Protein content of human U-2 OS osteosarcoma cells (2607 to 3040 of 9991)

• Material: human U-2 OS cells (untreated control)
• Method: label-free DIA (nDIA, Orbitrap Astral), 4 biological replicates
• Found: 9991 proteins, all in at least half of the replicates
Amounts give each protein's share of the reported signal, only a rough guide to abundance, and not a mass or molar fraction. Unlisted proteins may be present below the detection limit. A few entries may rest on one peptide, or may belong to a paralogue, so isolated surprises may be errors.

2607. GMDS [54 ppm]
2608. BNIP3 [54 ppm]
2609. HSPA13 [54 ppm]
2610. PIGT [54 ppm]
2611. ASDURF [54 ppm]
2612. NCEH1 [54 ppm]
2613. MCU [54 ppm]
2614. GTF3C4 [54 ppm]
2615. GSK3B [54 ppm]
2616. POP1 [54 ppm]
2617. TBL2 [54 ppm]
2618. SCPEP1 [54 ppm]
2619. SQOR [54 ppm]
2620. SRA1 [54 ppm]
2621. CRYAB [54 ppm]
2622. CWC22 [54 ppm]
2623. IMPDH1 [54 ppm]
2624. MBNL1 [54 ppm]
2625. TRIP11 [53 ppm]
2626. GALNT7 [53 ppm]
2627. HGH1 [53 ppm]
2628. NDUFA2 [53 ppm]
2629. PCID2 [53 ppm]
2630. PKN2 [53 ppm]
2631. CCDC93 [53 ppm]
2632. EXOSC8 [53 ppm]
2633. ABI1 [53 ppm]
2634. TP53I11 [53 ppm]
2635. DPF2 [53 ppm]
2636. ITGA6 [53 ppm]
2637. KDM1A [53 ppm]
2638. CNN1 [53 ppm]
2639. AFG2A [53 ppm]
2640. ACSL1 [53 ppm]
2641. TOE1 [53 ppm]
2642. MAVS [53 ppm]
2643. DHX8 [53 ppm]
2644. COL12A1 [53 ppm]
2645. PFDN4 [53 ppm]
2646. MRPL20 [53 ppm]
2647. LCLAT1 [53 ppm]
2648. BCS1L [53 ppm]
2649. ACOT9 [53 ppm]
2650. HARS2 [53 ppm]
2651. THUMPD3 [53 ppm]
2652. PGM3 [53 ppm]
2653. FAM91A1 [53 ppm]
2654. RBFOX2 [53 ppm]
2655. NUP188 [53 ppm]
2656. SRC [53 ppm]
2657. MMUT [53 ppm]
2658. PSMF1 [53 ppm]
2659. ALDH6A1 [53 ppm]
2660. DAGLB [53 ppm]
2661. TBC1D23 [53 ppm]
2662. DDRGK1 [53 ppm]
2663. CMC1 [52 ppm]
2664. AAMP [52 ppm]
2665. NHSL3 [52 ppm]
2666. ABHD12 [52 ppm]
2667. NCKAP5 [52 ppm]
2668. RBBP5 [52 ppm]
2669. EXOSC10 [52 ppm]
2670. ATAD3B [52 ppm]
2671. NRM [52 ppm]
2672. VMP1 [52 ppm]
2673. STAMBP [52 ppm]
2674. GOPC [52 ppm]
2675. UPF2 [52 ppm]
2676. SUPT5H [52 ppm]
2677. PPIF [52 ppm]
2678. PHF23 [52 ppm]
2679. PTPN23 [52 ppm]
2680. RING1 [52 ppm]
2681. OGA [52 ppm]
2682. FKBP8 [52 ppm]
2683. RP2 [52 ppm]
2684. CPSF2 [52 ppm]
2685. KDM3B [52 ppm]
2686. SIN3A [52 ppm]
2687. MEAK7 [52 ppm]
2688. UTP20 [52 ppm]
2689. MAGEB2 [52 ppm]
2690. LIG3 [52 ppm]
2691. USP15 [52 ppm]
2692. UBE3A [52 ppm]
2693. PPHLN1 [52 ppm]
2694. MOB3B [52 ppm]
2695. MRPL47 [52 ppm]
2696. AARS2 [52 ppm]
2697. ATG7 [52 ppm]
2698. TUBGCP2 [52 ppm]
2699. SLC12A7 [52 ppm]
2700. AIFM2 [52 ppm]
2701. PSMG2 [52 ppm]
2702. PHLDB2 [52 ppm]
2703. SNAPIN [52 ppm]
2704. LAMB1 [51 ppm]
2705. STAM [51 ppm]
2706. GINS3 [51 ppm]
2707. RNF2 [51 ppm]
2708. SCAMP2 [51 ppm]
2709. SDF4 [51 ppm]
2710. SEC24B [51 ppm]
2711. SAMHD1 [51 ppm]
2712. CFAP20 [51 ppm]
2713. IDH3G [51 ppm]
2714. ADI1 [51 ppm]
2715. ARID1A [51 ppm]
2716. RHOT1 [51 ppm]
2717. PAF1 [51 ppm]
2718. SCYL2 [51 ppm]
2719. RCOR3 [51 ppm]
2720. CNOT7 [51 ppm]
2721. AUP1 [51 ppm]
2722. KYAT3 [51 ppm]
2723. NDUFB2 [51 ppm]
2724. SLC27A4 [51 ppm]
2725. RNF20 [51 ppm]
2726. TMED1 [51 ppm]
2727. NDUFAF3 [51 ppm]
2728. PEX19 [51 ppm]
2729. GALNT1 [51 ppm]
2730. UHRF1 [51 ppm]
2731. SRXN1 [51 ppm]
2732. MGME1 [51 ppm]
2733. MOCS2 [51 ppm]
2734. UTP25 [51 ppm]
2735. ATP6V0C [51 ppm]
2736. MVD [51 ppm]
2737. PEX14 [51 ppm]
2738. TBPL1 [51 ppm]
2739. FAM114A1 [51 ppm]
2740. MARCKSL1 [51 ppm]
2741. YIPF5 [51 ppm]
2742. PAM16 [51 ppm]
2743. CASP6 [51 ppm]
2744. TXNRD2 [51 ppm]
2745. WDR26 [50 ppm]
2746. NIPSNAP3A [50 ppm]
2747. ARPC1A [50 ppm]
2748. AXL [50 ppm]
2749. LAMC1 [50 ppm]
2750. ALG2 [50 ppm]
2751. OTUD6B [50 ppm]
2752. HLA-C [50 ppm]
2753. RAB3GAP1 [50 ppm]
2754. NCDN [50 ppm]
2755. SMAD9 [50 ppm]
2756. EMC3 [50 ppm]
2757. ADAM10 [50 ppm]
2758. HEXA [50 ppm]
2759. CEMIP2 [50 ppm]
2760. THBS1 [50 ppm]
2761. RPAP3 [50 ppm]
2762. MT-ATP6 [50 ppm]
2763. PDHX [50 ppm]
2764. HK2 [50 ppm]
2765. MEN1 [50 ppm]
2766. NBN [50 ppm]
2767. DCAF1 [50 ppm]
2768. EXOC2 [50 ppm]
2769. ATP2B4 [50 ppm]
2770. CACNA1A [50 ppm]
2771. CHTF18 [50 ppm]
2772. PPM1A [50 ppm]
2773. TMTC3 [50 ppm]
2774. HTRA2 [50 ppm]
2775. UBL4A [50 ppm]
2776. SHC1 [50 ppm]
2777. ERCC6L [50 ppm]
2778. STRN [50 ppm]
2779. SNX12 [49 ppm]
2780. PARD3 [49 ppm]
2781. MAP7D1 [49 ppm]
2782. MRPL2 [49 ppm]
2783. CASP7 [49 ppm]
2784. USP3 [49 ppm]
2785. RBM12B [49 ppm]
2786. LRRFIP2 [49 ppm]
2787. TTC9C [49 ppm]
2788. GTF2E1 [49 ppm]
2789. NDUFAF7 [49 ppm]
2790. DDX41 [49 ppm]
2791. MT-ND1 [49 ppm]
2792. NECTIN2 [49 ppm]
2793. SLC25A12 [49 ppm]
2794. MRPL49 [49 ppm]
2795. PITRM1 [49 ppm]
2796. SCAMP1 [49 ppm]
2797. BIRC6 [49 ppm]
2798. NOL11 [49 ppm]
2799. TRNT1 [49 ppm]
2800. NFKB1 [49 ppm]
2801. TFCP2 [49 ppm]
2802. EMC8 [49 ppm]
2803. MEPCE [49 ppm]
2804. UBE4B [49 ppm]
2805. NCK1 [49 ppm]
2806. MRPL16 [49 ppm]
2807. ZNRD2 [49 ppm]
2808. PAXX [49 ppm]
2809. NUMBL [49 ppm]
2810. MYO18A [49 ppm]
2811. MAGEA10 [49 ppm]
2812. PRKAB1 [49 ppm]
2813. ANLN [49 ppm]
2814. KRAS [49 ppm]
2815. KIF13B [49 ppm]
2816. NEK7 [49 ppm]
2817. MED23 [49 ppm]
2818. PAWR [49 ppm]
2819. GOLT1B [49 ppm]
2820. RABL6 [49 ppm]
2821. ARGLU1 [49 ppm]
2822. INPP5F [49 ppm]
2823. VTI1B [49 ppm]
2824. TBC1D15 [49 ppm]
2825. MTX2 [49 ppm]
2826. PLCG1 [49 ppm]
2827. GPX4 [49 ppm]
2828. UTP14C [48 ppm]
2829. DOCK1 [48 ppm]
2830. ARMC10 [48 ppm]
2831. TMEM30A [48 ppm]
2832. TMEM165 [48 ppm]
2833. HDAC6 [48 ppm]
2834. ACTR10 [48 ppm]
2835. USP8 [48 ppm]
2836. RASGRF2 [48 ppm]
2837. CPSF4 [48 ppm]
2838. DNTTIP2 [48 ppm]
2839. AAK1 [48 ppm]
2840. CALB2 [48 ppm]
2841. DLGAP5 [48 ppm]
2842. AIDA [48 ppm]
2843. TRIR [48 ppm]
2844. CEP43 [48 ppm]
2845. PRCP [48 ppm]
2846. BRK1 [48 ppm]
2847. LPCAT3 [48 ppm]
2848. CASP8 [48 ppm]
2849. CCN1 [48 ppm]
2850. GOSR2 [48 ppm]
2851. MLLT11 [48 ppm]
2852. WNK1 [48 ppm]
2853. STK25 [48 ppm]
2854. TTC21A [48 ppm]
2855. SYMPK [48 ppm]
2856. TCEA2 [48 ppm]
2857. FAAH [48 ppm]
2858. DHRS4 [48 ppm]
2859. MYO6 [48 ppm]
2860. GGCX [48 ppm]
2861. MFN2 [48 ppm]
2862. LMAN2L [48 ppm]
2863. NOC4L [48 ppm]
2864. MSTO1 [48 ppm]
2865. HAGH [48 ppm]
2866. MON2 [48 ppm]
2867. SSBP3 [48 ppm]
2868. NEDD4 [48 ppm]
2869. RPS6KA3 [48 ppm]
2870. ZCCHC8 [48 ppm]
2871. CEP131 [48 ppm]
2872. SUN1 [48 ppm]
2873. DOCK7 [48 ppm]
2874. POLD3 [48 ppm]
2875. FBXO22 [48 ppm]
2876. KRT80 [48 ppm]
2877. ZFYVE19 [48 ppm]
2878. TMEM87B [48 ppm]
2879. AP3B2 [47 ppm]
2880. DIMT1 [47 ppm]
2881. DHFR [47 ppm]
2882. DNAJC19 [47 ppm]
2883. MGAT2 [47 ppm]
2884. DNAJC11 [47 ppm]
2885. PREB [47 ppm]
2886. TSR1 [47 ppm]
2887. SPC25 [47 ppm]
2888. TMX4 [47 ppm]
2889. APOBEC3B [47 ppm]
2890. CTSZ [47 ppm]
2891. TEX10 [47 ppm]
2892. MAPK10 [47 ppm]
2893. INF2 [47 ppm]
2894. SORBS3 [47 ppm]
2895. PICALM [47 ppm]
2896. RNF213 [47 ppm]
2897. PPM1B [47 ppm]
2898. NUP58 [47 ppm]
2899. ORC4 [47 ppm]
2900. RAB22A [47 ppm]
2901. BCL2L1 [47 ppm]
2902. DSG2 [47 ppm]
2903. HDDC2 [47 ppm]
2904. ATL2 [47 ppm]
2905. DCTN4 [47 ppm]
2906. LYRM7 [47 ppm]
2907. RAMAC [47 ppm]
2908. DDX52 [47 ppm]
2909. VPS13C [47 ppm]
2910. HSF1 [47 ppm]
2911. MAGEA8 [47 ppm]
2912. IFIT5 [47 ppm]
2913. GNAO1 [47 ppm]
2914. MRPL24 [47 ppm]
2915. PTPN12 [47 ppm]
2916. LSR [47 ppm]
2917. NSUN5 [47 ppm]
2918. FAM168B [47 ppm]
2919. CHMP2B [47 ppm]
2920. RPS6KB1 [47 ppm]
2921. PHF6 [47 ppm]
2922. ACAA1 [47 ppm]
2923. NF2 [47 ppm]
2924. ANXA8L1 [47 ppm]
2925. USP4 [47 ppm]
2926. GPHN [47 ppm]
2927. MCCC2 [46 ppm]
2928. CRABP2 [46 ppm]
2929. VPS45 [46 ppm]
2930. HECTD1 [46 ppm]
2931. SLC30A7 [46 ppm]
2932. CORO7 [46 ppm]
2933. MROH7 [46 ppm]
2934. KRTCAP2 [46 ppm]
2935. PARP14 [46 ppm]
2936. SP140L [46 ppm]
2937. APP [46 ppm]
2938. GOLIM4 [46 ppm]
2939. STAU2 [46 ppm]
2940. CDC42EP4 [46 ppm]
2941. TUBGCP3 [46 ppm]
2942. BLOC1S2 [46 ppm]
2943. ISCA2 [46 ppm]
2944. ATP5F1E/ATP5F1EP2 [46 ppm]
2945. PIR [46 ppm]
2946. PML [46 ppm]
2947. MRPL44 [46 ppm]
2948. GLRX5 [46 ppm]
2949. NECAP2 [46 ppm]
2950. SYNE2 [46 ppm]
2951. HS1BP3 [46 ppm]
2952. MAGT1 [46 ppm]
2953. MRPS24 [46 ppm]
2954. USP24 [46 ppm]
2955. TACC1 [46 ppm]
2956. LEO1 [46 ppm]
2957. PTP4A2 [46 ppm]
2958. LNPK [46 ppm]
2959. STRIP1 [46 ppm]
2960. PNPLA8 [46 ppm]
2961. PLRG1 [46 ppm]
2962. SHOC2 [46 ppm]
2963. DNAH5 [46 ppm]
2964. PYM1 [46 ppm]
2965. CYB5R1 [46 ppm]
2966. GGA2 [46 ppm]
2967. NELFCD [46 ppm]
2968. UBE2Z [46 ppm]
2969. GTF3C2 [46 ppm]
2970. DNM1 [46 ppm]
2971. CIAO1 [46 ppm]
2972. GALM [46 ppm]
2973. TBCC [46 ppm]
2974. GPAA1 [46 ppm]
2975. ABRACL [46 ppm]
2976. XAB2 [46 ppm]
2977. MLF2 [46 ppm]
2978. DDX49 [46 ppm]
2979. NOL9 [45 ppm]
2980. NUBP2 [45 ppm]
2981. GRIPAP1 [45 ppm]
2982. PPAN [45 ppm]
2983. SLC1A3 [45 ppm]
2984. THOC3 [45 ppm]
2985. DPH5 [45 ppm]
2986. CXorf38 [45 ppm]
2987. ARMC6 [45 ppm]
2988. NUMB [45 ppm]
2989. NFYC [45 ppm]
2990. SUMF2 [45 ppm]
2991. ACSL6 [45 ppm]
2992. METTL26 [45 ppm]
2993. SKIC2 [45 ppm]
2994. PBRM1 [45 ppm]
2995. UTP15 [45 ppm]
2996. AKR7L [45 ppm]
2997. ASL [45 ppm]
2998. SLC4A1AP [45 ppm]
2999. UQCC1 [45 ppm]
3000. PDIA5 [45 ppm]
3001. DHX38 [45 ppm]
3002. MRPL10 [45 ppm]
3003. SCAF8 [45 ppm]
3004. ATG4B [45 ppm]
3005. SCO1 [45 ppm]
3006. GADD45GIP1 [45 ppm]
3007. CTSL [45 ppm]
3008. NUF2 [45 ppm]
3009. MAK16 [45 ppm]
3010. NPC2 [45 ppm]
3011. ABCB7 [45 ppm]
3012. NDUFAF2 [45 ppm]
3013. NOSIP [45 ppm]
3014. MIEN1 [45 ppm]
3015. GYG1 [45 ppm]
3016. LNPEP [45 ppm]
3017. HERC1 [45 ppm]
3018. RBMS2 [45 ppm]
3019. SUPT6H [45 ppm]
3020. RCN3 [45 ppm]
3021. SLC2A10 [45 ppm]
3022. ALDH5A1 [45 ppm]
3023. SUGP2 [45 ppm]
3024. CCDC51 [45 ppm]
3025. UXT [45 ppm]
3026. STXBP2 [45 ppm]
3027. ERAL1 [44 ppm]
3028. SUN2 [44 ppm]
3029. COG6 [44 ppm]
3030. MECP2 [44 ppm]
3031. BNIP1 [44 ppm]
3032. METAP2 [44 ppm]
3033. CCDC12 [44 ppm]
3034. SH3BP4 [44 ppm]
3035. MTPAP [44 ppm]
3036. CLCN2 [44 ppm]
3037. UNC119B [44 ppm]
3038. PCYT2 [44 ppm]
3039. MRPL57 [44 ppm]
3040. MVK [44 ppm]